Proteome of cultured Cuniculiplasma divulgatum cells at optimal temperature and after cold shock [1-373 of 746]

Cuniculiplasma divulgatum is an acidophilic archaeon of the order Thermoplasmatales that is common in acidic, low-to-moderate temperature settings such as acid mine drainage, and it lives by taking up and breaking down peptides. Cultures of the type strain were grown to exponential phase at 37 °C, and half of each culture was then held in an ice-water bath at 0 °C for 3 h. Cells from both conditions were broken by bead-beating and the soluble intracellular proteins were measured together.

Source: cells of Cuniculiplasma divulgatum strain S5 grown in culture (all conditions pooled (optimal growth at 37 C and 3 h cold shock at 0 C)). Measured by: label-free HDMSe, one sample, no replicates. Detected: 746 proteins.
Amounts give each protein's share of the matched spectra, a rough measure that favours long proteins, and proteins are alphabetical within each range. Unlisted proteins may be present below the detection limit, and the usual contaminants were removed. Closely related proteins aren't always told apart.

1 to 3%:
  CPM_0006 S-adenosylmethionine synthetase
  CPM_1207 Glutamate dehydrogenase
  CPM_1359 Thermosome subunit alpha
  CSP5_0468 Thermosome subunit beta
  tuf Elongation factor 1-alpha

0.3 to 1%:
  ahcY Adenosylhomocysteinase
  atpA V-type ATP synthase alpha chain
  CPM_0018 Acetylornithine/N-succinyldiaminopimelate aminotransferase
  CPM_0172 3-hydroxyacyl-CoA dehydrogenase
  CPM_0370 Phosphomannomutase/phosphoglucomutase
  CPM_0400 Aminopeptidase specific for acidic amino acids
  CPM_0403 Malate dehydrogenase
  CPM_0454 Single-stranded DNA-binding protein
  CPM_0623 NAD-dependent aldehyde dehydrogenase
  CPM_0640 FeS assembly ATPase SufC
  CPM_0641 FeS assembly protein SufB
  CPM_0642 FeS assembly protein SufD
  CPM_0812 Succinyl-diaminopimelate desuccinylase
  CPM_0883 Peroxiredoxin
  CPM_0888 Rubrerythrin
  CPM_1325 Molybdenum cofactor biosynthesis protein A
  CPM_1334 1-pyrroline-5-carboxylate dehydrogenase
  CPM_1373 CDC48 family ATPase of the AAA+ class
  CPM_1378 2-oxoglutarate ferredoxin oxidoreductase subunit alpha
  CPM_1392 Sulfide:quinone oxidoreductase
  CPM_1476 FKBP-type peptidyl-prolyl cis-trans isomerase
  CPM_1570 50S ribosomal protein L3p
  CPM_1598 DUF302 domain-containing protein
  CPM_1683 Nucleoid DNA-binding protein
  CPM_1688 Peroxiredoxin
  CPM_1872 Electron transfer flavoprotein subunit alpha
  CPM_1941 Vitamin B12-dependent ribonucleotide reductase
  CPM_1948 Mandelate racemase subfamily of enolase superfamily enzyme
  CSP5_0003 Tricorn protease
  CSP5_0149 Metalloendopeptidase
  CSP5_0230 UPF0219 protein CSP5_0230
  CSP5_0254 2-oxoacid dehydrogenase multienzyme complex_ dihydrolipoyl acyltransferase (E2) component
  CSP5_0255 2-oxoacid dehydrogenase multienzyme complex_ 2-oxoacid decarboxylase (E1) component subunit beta
  CSP5_0284 2-oxoacid ferredoxin oxidoreductase subunit gamma-alpha
  CSP5_0308 Aconitate hydratase
  CSP5_0309 Tricorn protease
  CSP5_0319 8-amino-7-ketopelargonate synthase
  CSP5_0326 Digeranylgeranylglycerophospholipid reductase
  CSP5_0443 mRNA 3'-end processing factor
  CSP5_0502 Aminopeptidase
  CSP5_0530 2-aminoadipate transaminase
  CSP5_0782 von Willebrand factor type A protein (VWA)
  CSP5_1304 Lactaldehyde dehydrogenase/glycolaldehyde dehydrogenase
  CSP5_1363 Acetyl-CoA C-acetyltransferase
  CSP5_1378 2-oxoglutarate ferredoxin oxidoreductase subunit beta
  CSP5_1439 Type I restriction-modification system subunit R
  CSP5_1521 DNA-directed RNA polymerase subunit
  CSP5_1522 DNA-directed RNA polymerase subunit beta
  CSP5_1526 Putative methylthioribose-1-phosphate isomerase
  CSP5_1579 50S ribosomal protein L4p
  CSP5_1609 Aminopeptidase
  CSP5_1640 CRISPR-associated protein Csb1
  CSP5_1741 Acyl-CoA dehydrogenase
  CSP5_1792 Type III restriction-modification system subunit M
  CSP5_2000 Aminopeptidase
  dnaG DNA primase DnaG
  dnaK Chaperone protein DnaK
  fusA Elongation factor 2
  hutU Probable urocanate hydratase
  ileS Isoleucine--tRNA ligase
  ilvE Branched-chain-amino-acid aminotransferase
  radA DNA repair and recombination protein RadA
  rpl1 50S ribosomal protein L1
  rpl10 50S ribosomal protein L10
  rpl11 50S ribosomal protein L11
  rpl12 50S ribosomal protein L12
  rpl6 50S ribosomal protein L6
  rpoA2 DNA-directed RNA polymerase subunit A''
  sucC Succinate--CoA ligase

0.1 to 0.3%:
  adkA Adenylate kinase
  alaS Alanine--tRNA ligase
  albA DNA/RNA-binding protein Alba
  aspS Aspartate--tRNA(Asp) ligase
  atpB V-type ATP synthase beta chain
  CPM_0005 Bifunctional phosphoribosylaminoimidazolecarboxamide formyltransferase/IMP cyclohydrolase
  CPM_0020 Acyl-coenzyme A synthetase/AMP-(Fatty) acid ligase
  CPM_0031 Phospholipase D/transphosphatidylase
  CPM_0109 Gluconolactonase
  CPM_0174 Thiol-disulfide isomerase or thioredoxin
  CPM_0177 Isochorismatase family protein
  CPM_0190 Transcription antiterminator NusG
  CPM_0208 Glutamate formiminotransferase
  CPM_0209 Formimidoyltetrahydrofolate cyclodeaminase
  CPM_0219 Dihydrolipoyl dehydrogenase
  CPM_0253 2-oxoacid ferredoxin oxidoreductase subunit beta
  CPM_0273 Zinc-containing ferredoxin
  CPM_0274 Phosphoribosylaminoimidazole synthetase
  CPM_0276 NifX family protein
  CPM_0280 CDGSH-type zinc finger domain protein
  CPM_0283 TPR repeats containing protein
  CPM_0300 ATP-grasp superfamily enzyme
  CPM_0303 Amino acid-binding ACT domain protein
  CPM_0329 SBDS family ribosome maturation protein
  CPM_0352 Oxidoreductase
  CPM_0356 CBS domain protein
  CPM_0402 GvpD gas vesicle protein_ contains RecA/KaiC family ATPase domain
  CPM_0410 Glycine dehydrogenase subunit 1
  CPM_0412 Replication factor A small subunit
  CPM_0413 Replication factor A large subunit
  CPM_0417 Nucleoside-diphosphate-sugar epimerase
  CPM_0431 NUDIX family hydrolase
  CPM_0467 Pyruvate dehydrogenase (Quinone)
  CPM_0476 U62 family protease subunit B
  CPM_0477 CBS domain protein
  CPM_0478 Glycine hydroxymethyltransferase
  CPM_0484 DNA polymerase
  CPM_0496 Transcriptional regulator
  CPM_0519 Pyruvate phosphate dikinase
  CPM_0552 Uncharacterized protein
  CPM_0588 DNA gyrase subunit B
  CPM_0589 DNA gyrase subunit A
  CPM_0592 UbiD family decarboxylase
  CPM_0625 ArsA family efflux pump ATPase
  CPM_0632 Isovaleryl-CoA dehydrogenase
  CPM_0635 Bifunctional phosphoglucose/phosphomannose isomerase
  CPM_0638 Nucleoside-diphosphate-sugar epimerase
  CPM_0643 Cysteine desulfurase
  CPM_0649 Carboxypeptidase
  CPM_0792 Transcriptional activator TenA
  CPM_0858 Thioredoxin reductase
  CPM_0859 Thiol-disulfide isomerase or thioredoxin
  CPM_0865 PRC-barrel domain protein
  CPM_0889 DUF3501 family protein
  CPM_0895 Alcohol dehydrogenase (NADP+)
  CPM_0924 Chaperonin Hsp20
  CPM_0926 Uncharacterized protein
  CPM_1013 Nucleoside-diphosphate-sugar epimerase
  CPM_1016 Phosphoheptose isomerase
  CPM_1062 Aldo/keto reductase
  CPM_1084 3_4-dihydroxy-2-butanone 4-phosphate synthase
  CPM_1093 Predicted small metal-binding protein
  CPM_1099 TPR repeats containing protein
  CPM_1122 Aldo/keto reductase family oxidoreductase
  CPM_1135 Predicted metal-dependent RNase
  CPM_1137 CBS domain protein
  CPM_1139 Uncharacterized protein
  CPM_1148 Zinc finger protein
  CPM_1154 Predicted ESCRT-III/Snf7 family cell division protein
  CPM_1175 30S ribosomal protein S17e
  CPM_1188 Nucleoside-triphosphatase CPM_1188
  CPM_1198 Transcriptional regulator
  CPM_1305 Uncharacterized protein
  CPM_1318 30S ribosomal protein S15p
  CPM_1329 Short-chain dehydrogenase/reductase SDR
  CPM_1332 Short-chain dehydrogenase/reductase SDR
  CPM_1340 Translation initiation factor IF-2
  CPM_1356 Ornithine carbamoyltransferase
  CPM_1361 Predicted nucleic-acid-binding protein containing a Zn-ribbon
  CPM_1386 HSP20 family molecular chaperone
  CPM_1414 Chromate reductase_ Class I_ flavoprotein
  CPM_1464 Aldo/keto reductase family oxidoreductase
  CPM_1477 Pyruvate kinase
  CPM_1547 50S ribosomal protein L15p
  CPM_1560 30S ribosomal protein S17p
  CPM_1567 50S ribosomal protein L2p
  CPM_1692 Twin-arginine translocase subunit TatA
  CPM_1714 Carbamate kinase
  CPM_1715 DUF302 domain-containing protein
  CPM_1729 Arginyl-tRNA synthetase
  CPM_1790 Lipid/polyisoprenoid-binding YceI-like domain-containing protein
  CPM_1833 UspA family nucleotide-binding protein
  CPM_1834 Aspartate ammonia-lyase
  CPM_1841 Beta-hydroxyacid dehydrogenase
  CPM_1873 Electron transfer flavoprotein subunit beta
  CPM_1880 Maltose alpha-D-glucosyltransferase/alpha-amylase
  CPM_1883 Iron-sulfur cluster carrier protein
  CPM_1895 Glutamine synthetase
  CPM_1896 30S ribosomal protein S19e
  CPM_1897 DNA-binding protein CPM_1897
  CPM_1905 Coiled-coil protein
  CPM_1945 Glycine/serine hydroxymethyltransferase
  CPM_1947 KaiC family protein
  csl4 Exosome complex component Csl4
  CSP5_0015 Valyl-tRNA synthetase
  CSP5_0085 Adenine specific DNA methylase Mod
  CSP5_0163 Predicted dehydrogenase
  CSP5_0196 Electron transfer flavoprotein subunit alpha/beta
  CSP5_0202 Cystathionine beta-lyase/cystathionine gamma-synthase
  CSP5_0210 Citrate synthase
  CSP5_0227 Peroxiredoxin
  CSP5_0229 Acetyl-CoA C-acyltransferase
  CSP5_0244 Threonine dehydratase
  CSP5_0248 Isocitrate dehydrogenase
  CSP5_0256 2-oxoacid dehydrogenase multienzyme complex_ 2-oxoacid decarboxylase (E1) component subunit alpha
  CSP5_0260 Prolyl oligopeptidase
  CSP5_0266 NADPH:quinone reductase or related Zn-dependent oxidoreductase
  CSP5_0318 Sugar phosphate nucleotydyl transferase
  CSP5_0329 Glycyl-tRNA synthetase
  CSP5_0340 PepT family ABC transporter ATPase
  CSP5_0353 Metallo-beta-lactamase superfamily enzyme
  CSP5_0355 3-ketoacyl-(Acyl-carrier-protein) reductase
  CSP5_0368 DNA-directed RNA polymerase subunit F
  CSP5_0374 NAD-dependent aldehyde dehydrogenase
  CSP5_0375 Thiamine pyrophosphate-dependent enzyme
  CSP5_0439 Glycine dehydrogenase subunit 2
  CSP5_0470 Acyl-CoA dehydrogenase
  CSP5_0486 Succinate dehydrogenase/fumarate reductase subunit A
  CSP5_0699 Cystathionine gamma-synthase
  CSP5_0704 dTDP-glucose 4_6-dehydratase/4-epimerase
  CSP5_0705 SAM-dependent methyltransferase
  CSP5_0708 Glucose 1-dehydrogenase
  CSP5_0737 Xaa-Pro aminopeptidase
  CSP5_0778 Acryloyl-coenzyme A reductase
  CSP5_0787 Glucosamine 6-phosphate synthase
  CSP5_0801 Homogentisate 1_2-dioxygenase
  CSP5_0803 4-hydroxyphenylpyruvate dioxygenase
  CSP5_0812 Aminotransferase
  CSP5_0830 SelB-II domain-containing translation elongation factor
  CSP5_0833 Asparaginyl-tRNA synthetase
  CSP5_0841 Transaldolase
  CSP5_0842 Transketolase subunit B
  CSP5_0959 Class V aminotransferase
  CSP5_1067 PepT family ABC transporter substrate-binding component
  CSP5_1069 PepT family ABC transporter ATPase
  CSP5_1079 FAD synthetase
  CSP5_1082 HD superfamily phosphohydrolase
  CSP5_1096 Hydroxymethylglutaryl-CoA reductase
  CSP5_1138 Cyclophilin type peptidyl-prolyl cis-trans isomerase
  CSP5_1139 Nicotinate phosphoribosyltransferase
  CSP5_1152 Uncharacterized protein
  CSP5_1155 Uncharacterized protein
  CSP5_1202 Endoribonuclease L-PSP
  CSP5_1255 Flagellin-like protein
  CSP5_1258 Rossmann fold nucleotide-binding protein
  CSP5_1267 DNA-directed RNA polymerase subunit E
  CSP5_1275 Lhr-like helicase
  CSP5_1302 Alpha-glucosidase
  CSP5_1317 TPR repeats containing protein
  CSP5_1320 Single-stranded DNA-specific exonuclease RecJ
  CSP5_1323 Oligosaccharyltransferase AglB
  CSP5_1361 Thymidylate synthase ThyX
  CSP5_1377 Uridylate kinase
  CSP5_1406 PilT family ATPase
  CSP5_1437 Type I restriction-modification system subunit M
  CSP5_1451 Ala-tRNA(Pro) hydrolase
  CSP5_1499 2-methylcitrate dehydratase
  CSP5_1504 Inositol-phosphate phosphatase
  CSP5_1525 Metalloendopeptidase
  CSP5_1568 50S ribosomal protein L24p
  CSP5_1625 Heavy metal reductase
  CSP5_1658 Uncharacterized protein
  CSP5_1665 Glucosamine--fructose-6-phosphate aminotransferase
  CSP5_1668 Enolase superfamily enzyme
  CSP5_1679 Dipeptidyl-peptidase VI
  CSP5_1710 Translation initiation factor aIF2 subunit gamma
  CSP5_1793 Type III restriction-modification system subunit M
  CSP5_1827 DUF302 domain-containing protein
  CSP5_1858 Short-chain dehydrogenase/reductase SDR
  CSP5_1866 NADH:flavin oxidoreductase
  CSP5_1868 Ribose-phosphate pyrophosphokinase
  CSP5_1908 Aminopeptidase
  CSP5_1953 Citrate synthase
  CSP5_1966 Orotidine-5'-phosphate decarboxylase
  CSP5_1971 Acylaminoacyl-peptidase
  CSP5_1988 Aldo/keto reductase family oxidoreductase
  CSP5_1989 Acetyl-coenzyme A synthetase
  CSP5_1998 Uncharacterized protein
  CSP5_2011 Glycine cleavage system T protein (Aminomethyltransferase)
  ef1b Elongation factor 1-beta
  eno Enolase
  fbp Fructose-1_6-bisphosphate aldolase/phosphatase
  fhs Formate--tetrahydrofolate ligase
  fni Isopentenyl-diphosphate delta-isomerase
  ftsZ Cell division protein FtsZ
  gap Glyceraldehyde-3-phosphate dehydrogenase
  gatE Glutamyl-tRNA(Gln) amidotransferase subunit E
  gcvH Probable glycine cleavage system H protein
  grpE Protein GrpE
  guaB Inosine-5'-monophosphate dehydrogenase
  hemA Glutamyl-tRNA reductase
  lysS Lysine--tRNA ligase
  metG Methionine--tRNA ligase
  mptA GTP cyclohydrolase MptA
  mqnD 1_4-dihydroxy-6-naphtoate synthase
  msrA Peptide methionine sulfoxide reductase MsrA
  mtnP S-methyl-5'-thioadenosine phosphorylase
  pckG Phosphoenolpyruvate carboxykinase
  pcn DNA polymerase sliding clamp
  pdxS Pyridoxal 5'-phosphate synthase subunit PdxS
  pfdA Prefoldin subunit alpha
  pfdB Prefoldin subunit beta
  pgk Phosphoglycerate kinase
  ppa Inorganic pyrophosphatase
  prf1 Peptide chain release factor subunit 1
  prpB 2-methylisocitrate lyase
  psmA Proteasome subunit alpha
  psmB Proteasome subunit beta
  purA Adenylosuccinate synthetase
  purC Phosphoribosylaminoimidazole-succinocarboxamide synthase
  pyrB Aspartate carbamoyltransferase
  pyrG CTP synthase
  rad50 DNA double-strand break repair Rad50 ATPase
  rpl18 50S ribosomal protein L18
  rpl18e 50S ribosomal protein L18e
  rpl23 50S ribosomal protein L23
  rpl31e 50S ribosomal protein L31e
  rpl44e 50S ribosomal protein L44e
  rpl5 50S ribosomal protein L5
  rpl7ae 50S ribosomal protein L7Ae
  rpoD DNA-directed RNA polymerase subunit D
  rpoN DNA-directed RNA polymerase subunit N
  rps10 30S ribosomal protein S10
  rps11 30S ribosomal protein S11
  rps12 30S ribosomal protein S12
  rps13 30S ribosomal protein S13
  rps2 30S ribosomal protein S2
  rps24e 30S ribosomal protein S24e
  rps3 30S ribosomal protein S3
  rps3ae 30S ribosomal protein S3Ae
  rps4 30S ribosomal protein S4
  rps4e 30S ribosomal protein S4e
  rps5 30S ribosomal protein S5
  rps6e 30S ribosomal protein S6e
  rps7 30S ribosomal protein S7
  rps8 30S ribosomal protein S8
  rps8e 30S ribosomal protein S8e
  rps9 30S ribosomal protein S9
  rrp41 Exosome complex component Rrp41
  rrp42 Exosome complex component Rrp42
  serS Serine--tRNA ligase
  smc Chromosome partition protein Smc
  speE Polyamine aminopropyltransferase
  srp54 Signal recognition particle 54 kDa protein
  sucD Succinate--CoA ligase
  tbp TATA-box-binding protein
  tfb Transcription initiation factor IIB
  thrS Threonine--tRNA ligase
  topA DNA topoisomerase 1

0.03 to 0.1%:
  apgM 2_3-bisphosphoglycerate-independent phosphoglycerate mutase
  CPM_0247 Predicted CoA-binding protein
  CPM_0289 Threonyl-and alanyl-tRNA synthetase second additional domain
  CPM_0388 dTDP-4-dehydrorhamnose reductase
  CPM_0583 ROK family protein
  CPM_0835 Malate dehydrogenase (Oxaloacetate-decarboxylating)
  CPM_0848 Glucoamylase
  CPM_0852 Acetyl-CoA C-acetyltransferase
  CPM_0855 Cysteine synthase A
  CPM_1015 D-glycero-D-manno-heptose 7-phosphate kinase
  CPM_1147 Zinc ribbon domain protein
  CPM_1461 Uncharacterized protein
  CPM_1665 Aldo/keto reductase family oxidoreductase
  CSP5_0011 NAD dependent epimerase/dehydratase family
  CSP5_0013 D-aminoacyl-tRNA deacylase
  CSP5_0121 Type III restriction protein subunit R
  CSP5_0192 Predicted GTPase_ probable translation factor
  CSP5_0550 Coenzyme A biosynthesis bifunctional protein CoaBC
  CSP5_0805 Thioredoxin domain protein
  CSP5_0843 Transketolase subunit A
  CSP5_1064 Coenzyme A transferase
  CSP5_1114 FeCT family ABC transporter ATPase
  CSP5_1125 Nucleoside-diphosphate-sugar epimerase
  CSP5_1158 Rhodanese-related sulfurtransferase
  CSP5_1220 DUF5678 domain-containing protein
  CSP5_1283 MoxR-like ATPase
  CSP5_1289 Ribokinase
  CSP5_1438 Type I restriction-modification system subunit S
  CSP5_1452 Folylpolyglutamate synthase/dihydrofolate synthase
  CSP5_1845 Uncharacterized protein
  CSP5_1916 FAD dependent oxidoreductase
  CSP5_1968 Mannose-1-phosphate guanyltransferase
  cysS Cysteine--tRNA ligase
  eif5a Translation initiation factor 5A
  gltX Glutamate--tRNA ligase
  menC o-succinylbenzoate synthase
  purL Phosphoribosylformylglycinamidine synthase subunit PurL
  rpl10e 50S ribosomal protein L10e
  rpl24e 50S ribosomal protein L24e
  rpl30 50S ribosomal protein L30

The beta subunit of the thermosome, the archaeal chaperonin, leads the list, followed closely by glutamate dehydrogenase, the thermosome alpha subunit, elongation factor 1-alpha and S-adenosylmethionine synthetase. Glutamate dehydrogenase, 2-oxoacid ferredoxin oxidoreductases, tricorn proteases and aminopeptidases ranking high fits a peptide-degrading lifestyle, in which glutamate from scavenged protein is deaminated and fed into the citric acid cycle. Optimally grown and cold-shocked cells are combined here.